## Oryza sativa Os01g0210500 (Os01g0210500 protein)

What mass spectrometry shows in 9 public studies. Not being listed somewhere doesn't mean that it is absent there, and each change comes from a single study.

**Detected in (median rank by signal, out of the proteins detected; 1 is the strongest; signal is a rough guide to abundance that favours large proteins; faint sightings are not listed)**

  leaf — #470 of 6800 (6 studies, 260 to 2700)
  leaf (Oryza sativa with Schizotetranychus oryzae) — #200 of 510 (1 study)
  shoot — #640 of 4300 (1 study)
  shoot (Oryza sativa with Rhizoctonia solani) — #680 of 4300 (1 study)
  seed — #900 of 6000 (1 study)
  seedling — #770 of 4200 (1 study)
  cultured cells — #530 of 1900 (1 study)

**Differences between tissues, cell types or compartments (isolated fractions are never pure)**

  Oryza sativa | seed vs leaf | 1.6-fold lower (n=3)